**Cyp3a2, Cytochrome P450 3A2 in Rattus norvegicus**

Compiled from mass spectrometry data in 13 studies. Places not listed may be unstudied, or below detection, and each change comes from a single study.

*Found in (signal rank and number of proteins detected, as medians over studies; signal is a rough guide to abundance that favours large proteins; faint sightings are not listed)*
• liver | no. 560 of 3300 (11 studies, middle half 310 to 670)
• primary hepatocytes | no. 960 of 2200 (1 study)
• spleen | no. 1500 of 2600 (1 study)
• brain | no. 1900 of 2800 (1 study)

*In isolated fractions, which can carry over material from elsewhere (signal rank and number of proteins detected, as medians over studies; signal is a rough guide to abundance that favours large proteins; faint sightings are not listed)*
• liver, microsomes | no. 250 of 5400 (1 study)

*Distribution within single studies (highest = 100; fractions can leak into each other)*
• liver 100, spleen 25, brain 24, kidney 17

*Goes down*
• liver of adult male Sprague-Dawley rats fed a standard diet; low-dose disulfiram vs control diet: 2.5x (n=8)
• liver of adult male Sprague-Dawley rats fed a standard diet; high-dose disulfiram vs control diet: 2.8x (n=8)
• liver of rats; ZSF1 obese HFpEF vs WKY control: 2x (n=5)

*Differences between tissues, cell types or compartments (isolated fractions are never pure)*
• Rattus norvegicus; brain vs liver: quantified only in liver (n=3)
• Rattus norvegicus; kidney vs liver: quantified only in liver (n=3)
• Rattus norvegicus; liver vs brain: 3.9x higher (n=8, technical repeats)
• Rattus norvegicus; testis vs liver: quantified only in liver (n=3)